# Carboxypeptidase (SCPEP1), Gallus gallus

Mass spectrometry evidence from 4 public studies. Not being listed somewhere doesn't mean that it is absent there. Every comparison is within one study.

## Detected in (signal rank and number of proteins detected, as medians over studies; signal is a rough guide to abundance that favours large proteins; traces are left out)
- liver [no. 2200 of 5300 (1 study)]
- bursa of Fabricius (Gallus gallus with Reticuloendotheliosis virus) [no. 2400 of 5600 (1 study)]
- chondrogenic micromass culture [no. 2700 of 5900 (1 study)]

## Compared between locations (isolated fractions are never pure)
- migrasomes (collagen) vs cell body, in Gallus gallus embryo cells: 3x higher (n=3)
- migrasomes (trypsin) vs cell body, in Gallus gallus embryo cells: 2.3x higher (n=2)